Title: Lipidome of 4-month-old PTEN/TP53-knockout versus wild-type human brain organoids

Brain organoids were grown from human iPSCs in which PTEN and TP53 had been disrupted by CRISPR/Cas9, and were compared with wild-type organoids after four months. By this stage the mutant organoids have developed glioblastoma-like features. Lipids from whole organoids were measured by positive-mode LC-MS.

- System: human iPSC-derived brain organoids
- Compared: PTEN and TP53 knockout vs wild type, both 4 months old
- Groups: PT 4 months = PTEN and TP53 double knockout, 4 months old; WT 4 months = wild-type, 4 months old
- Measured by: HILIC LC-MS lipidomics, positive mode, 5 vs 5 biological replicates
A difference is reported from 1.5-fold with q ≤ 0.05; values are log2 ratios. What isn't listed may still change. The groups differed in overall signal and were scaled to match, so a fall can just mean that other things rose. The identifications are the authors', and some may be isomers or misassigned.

Of 183 compounds compared, 61 were higher and 13 lower in “PT 4 months” than in “WT 4 months”.

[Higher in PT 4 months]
molecule	log2_ratio	q
TG 58:11	+2.9	4e-06
TG 50:4	+2.4	1e-07
TG 48:3	+2.3	1e-07
TG 54:8	+2.3	9e-07
TG 56:9	+2.2	2e-06
TG 48:2	+2.2	1e-07
TG 50:3	+2.2	1e-07
TG 52:5	+2.1	1e-07
TG 52:4	+2.1	1e-07
TG 54:6	+2.1	1e-07
TG 58:9	+2.1	1e-07
TG 52:3	+2.1	1e-07
TG 54:7	+2.1	1e-07
TG 54:2	+2.1	3e-07
TG 56:8	+2.1	1e-07
TG 58:10	+2.1	1e-06
TG 54:3	+2.1	1e-07
TG 56:1	+2.0	9e-07
TG 54:4	+2.0	1e-07
TG 56:3	+2.0	1e-07
TG 50:2	+2.0	2e-07
TG 56:6	+2.0	1e-07
TG 58:8	+1.9	1e-07
TG 54:5	+1.9	1e-07
TG 58:7	+1.9	1e-07
DG 36:2	+1.9	7e-07
TG 52:2	+1.9	3e-07
TG 56:5	+1.9	1e-07
TG 56:7	+1.9	1e-07
TG 54:1	+1.9	1e-05
TG 52:1	+1.9	7e-07
TG 58:6	+1.9	1e-07
DG 34:0	+1.9	5e-06
TG 56:4	+1.9	1e-07
TG 50:1	+1.9	4e-07
TG 48:1	+1.8	2e-06
DG 34:1	+1.8	5e-07
TG 56:2	+1.8	9e-07
TG 54:0	+1.8	6e-05
TG 50:0	+1.7	8e-07
TG 58:3	+1.7	4e-07
TG 52:0	+1.7	9e-06
TG 58:2	+1.7	3e-06
TG 58:5	+1.6	2e-07
DG 32:0	+1.6	3e-05
TG 58:4	+1.6	4e-07
TG 48:0	+1.5	8e-06
PC O-38:1	+1.2	0.0002
LPC O-20:5	+1.0	0.0001
Cer 18:1;O2/22:1	+0.9	3e-06
PC O-38:2	+0.9	9e-06
Cer 18:0;O2/22:0	+0.8	0.002
LPC O-18:2	+0.8	0.0002
Cer 18:0;O2/24:0	+0.8	0.004
LPC O-16:1	+0.8	0.0008
Cer 18:1;O2/24:1	+0.8	1e-06
Cer 18:1;O/22:1	+0.8	5e-05
Cer 18:1;O2/20:0	+0.7	1e-05
Cer 18:0;O2/22:1 or Cer 18:1;O2/22:0	+0.7	9e-05
PC O-38:0	+0.6	0.008
Cer 18:0;O2/24:1 or Cer 18:1;O2/24:0	+0.6	0.001

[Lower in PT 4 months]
compound	log2_ratio	q
Cer 18:1;O2/20:4	-2.3	1e-05
SM 18:1;O2/18:1	-2.2	4e-08
LPC 22:0	-1.8	1e-07
PC O-28:0	-1.7	1e-07
Cer 18:1;O/18:0 or Cer 18:0;O/18:1	-1.7	4e-07
SM 18:1;O2/16:0	-1.7	4e-08
SM 18:1;O2/20:0	-1.7	2e-07
SM 18:1;O2/18:0	-1.6	1e-07
1-Deoxysphingosine	-1.6	5e-07
SM 18:1;O2/16:1	-1.5	4e-07
PC O-36:4	-1.5	1e-07
LPC 20:5	-1.4	6e-06
Cer 18:1;O2/18:1	-1.3	3e-06

Triacylglycerols rise broadly, by roughly 3- to 8-fold, with highly unsaturated species such as TG 58:11 and TG 54:8 among the largest, and DG 36:2 also goes up. Several sphingomyelins (SM 16:0, 18:0, 18:1, 20:0 on a d18:1 base) and some ceramides fall by about 3-fold. The mutant organoids differ from wild type in cell-type composition, which may contribute to these shifts.